## Alg3 Dol-P-Man:Man(5)GlcNAc(2)-PP-Dol alpha-1,3-mannosyltransferase, Rattus norvegicus [F1M8K7]

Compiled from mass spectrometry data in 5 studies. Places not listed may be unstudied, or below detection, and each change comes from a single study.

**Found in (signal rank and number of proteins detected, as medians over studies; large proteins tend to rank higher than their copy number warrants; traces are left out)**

- submandibular gland — no. 690 of 4700 (1 study)
- prostate — no. 1200 of 3900 (1 study)
- RCS cells — no. 2000 of 3400 (1 study)
- INS-1E cells — no. 4100 of 10000 (1 study)
- bone marrow mesenchymal stromal cells — no. 4700 of 7300 (1 study)

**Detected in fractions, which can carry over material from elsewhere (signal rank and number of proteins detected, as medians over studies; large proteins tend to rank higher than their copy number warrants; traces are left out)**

- INS-1E cells, membranes — no. 1500 of 9300 (1 study)

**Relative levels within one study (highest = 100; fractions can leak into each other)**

- fractions of INS-1E cells: membranes 100, whole 24, nucleus 15

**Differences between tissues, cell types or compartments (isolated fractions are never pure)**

- membrane fraction vs total lysate — Rattus norvegicus INS-1E cells — 3.3x higher (n=3)
- nucleus vs total lysate — Rattus norvegicus INS-1E cells — 1.8x lower (n=3)